DUG1 (Cys-Gly metallodipeptidase DUG1) in Saccharomyces cerevisiae

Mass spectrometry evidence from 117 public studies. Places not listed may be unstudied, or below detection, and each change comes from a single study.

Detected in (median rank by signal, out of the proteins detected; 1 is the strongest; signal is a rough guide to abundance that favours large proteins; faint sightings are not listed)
* colonies | rank 190 of 2500 (1 study)
* meiotic cells | rank 210 of 2600 (1 study)
* cultured cells | rank 230 of 2800 (97 studies, middle half 200 to 310)
* yeast bread (Triticum aestivum with Saccharomyces cerevisiae) | rank 860 of 1400 (1 study)

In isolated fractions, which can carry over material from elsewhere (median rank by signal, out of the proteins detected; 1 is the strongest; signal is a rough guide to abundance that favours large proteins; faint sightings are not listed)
* cultured cells, soluble fraction | rank 200 of 2200 (4 studies, 130 to 280)
* cultured cells, cytosol | rank 280 of 2600 (1 study)
* cultured cells, vacuoles | rank 230 of 1600 (4 studies, 150 to 560)
* cultured cells, 3,000 g pellet | rank 410 of 3900 (1 study)
* cultured cells, 1,000 g pellet | rank 450 of 3900 (1 study)
* cultured cells, mitochondria | rank 370 of 2600 (5 studies, 190 to 710)
* cultured cells, monosome fraction F1 | rank 260 of 1000 (1 study)
* cultured cells, nucleus | rank 600 of 3300 (1 study)
* cultured cells, insoluble fraction | rank 590 of 3000 (2 studies, 440 to 740)
* cultured cells, 6,000 g pellet | rank 760 of 4000 (1 study)
* cultured cells, 12,000 g pellet | rank 850 of 3600 (1 study)
* cultured cells, chromatin | rank 980 of 4600 (1 study)
* cultured cells, 24,000 g pellet | rank 870 of 3400 (1 study)

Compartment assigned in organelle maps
* cytosol | yeast cells

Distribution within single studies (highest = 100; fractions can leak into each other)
* fractions of cultured cells: whole 100, crude membranes 11, carbonate-washed membranes 4, ER membranes, Rtn1 immunoisolation 3
* fractions of cultured cells: 50 kDa filter retentate 100, 100 kDa filter retentate 75, 30 kDa filter retentate 11
* fractions of cultured cells: cytosol 100, 3,000 g pellet 87, 1,000 g pellet 70, 6,000 g pellet 33, down to 78,000 g pellet 2

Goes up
* tunicamycin (4 h) vs untreated [wild-type Saccharomyces cerevisiae cells grown in SCD medium]: 1.7-fold (n=4)
* tunicamycin (4 h) vs untreated, in rpn4 deletion cells [wild-type Saccharomyces cerevisiae cells grown in SCD medium]: 1.6-fold (n=4)
* ups1Δ vs wild type [Saccharomyces cerevisiae cells grown in synthetic complete glucose medium]: 1.6-fold (n=4)
* 42 °C for 60 min vs 25 °C, Hsf1-depleted Msn2/4-deleted cells [Saccharomyces cerevisiae cells]: 2.1-fold (n=3)
* 37 °C for 60 min vs 25 °C, Hsf1-depleted Msn2/4-deleted cells [Saccharomyces cerevisiae cells]: 2.4-fold (n=3)
* Hsf1 depletion with Msn2/Msn4 deletion vs wild type, at 37 °C for 60 min [Saccharomyces cerevisiae cells]: 2.5-fold (n=3)
* Hsf1 depletion with Msn2/Msn4 deletion vs control strain, at 37 °C for 30 min [Saccharomyces cerevisiae anchor-away strain cells]: 1.5-fold (n=3)
* desiccated and rehydrated soluble fraction vs total lysate [clarified lysate of Saccharomyces cerevisiae BY4742 cells from log-phase culture]: 1.8-fold (n=3)
* 8 mM DTT (2 h) vs untreated [whole-cell homogenate of Saccharomyces cerevisiae (strain SSY122) cells grown in SCD medium]: 1.8-fold (n=3)
* 2 ug/ml tunicamycin (3 h) vs untreated [whole-cell homogenate of Saccharomyces cerevisiae (strain SSY122) cells grown in SCD medium]: 1.9-fold (n=3)
* ethanol vs glucose as carbon source, wild type [Saccharomyces cerevisiae cells]: 1.6-fold (n=4)
* prior heat shock vs no heat shock, 1 h glucose starvation [haploid Saccharomyces cerevisiae cells grown in SCD medium]: 1.7-fold (n=4)

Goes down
* 0.45 mM H2O2 (15 min) vs untreated, monosome fraction [sucrose gradient fractions of formaldehyde-crosslinked cytoplasmic extracts from Saccharomyces cerevisiae BY4741 cells]: 2.1-fold (n=4)
* 10 mM 3-AT (15 min) vs untreated, monosome fraction [sucrose gradient fractions of formaldehyde-crosslinked cytoplasmic extracts from Saccharomyces cerevisiae BY4741 cells]: 2.3-fold (n=4)
* 2 h recovery vs YPE growth, wild type [Saccharomyces cerevisiae cells]: 1.5-fold (n=3)
* Sam37 S194E,S199E,T201E phosphomimetic mutant vs wild type, both at 37 °C [mitochondria isolated from Saccharomyces cerevisiae YPH499 cells]: 1.9-fold (n=4)

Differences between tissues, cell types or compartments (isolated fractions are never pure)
* Elo3-isolated ER membranes vs whole cell lysate [Saccharomyces cerevisiae cells expressing Elo3 bait grown in SCD complete medium]: 7.7-fold lower (n=3)
* Rtn1-isolated ER membranes vs whole cell lysate [Saccharomyces cerevisiae cells expressing Rtn1 bait grown in SCD complete medium]: 6.9-fold lower (n=3)

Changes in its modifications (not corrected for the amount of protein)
* S375 phosphorylation (P43616): nitrogen starvation vs exponential growth, wild type [Saccharomyces cerevisiae wild-type cells grown in synthetic dextrose complete medium]: 7.1-fold lower (n=6)
* S90 phosphorylation (P43616): nitrogen starvation vs exponential growth, wild type [Saccharomyces cerevisiae wild-type cells grown in synthetic dextrose complete medium]: 3-fold lower (n=6)
* S93 phosphorylation (P43616): nitrogen starvation vs exponential growth, wild type [Saccharomyces cerevisiae wild-type cells grown in synthetic dextrose complete medium]: 1.7-fold higher (n=6)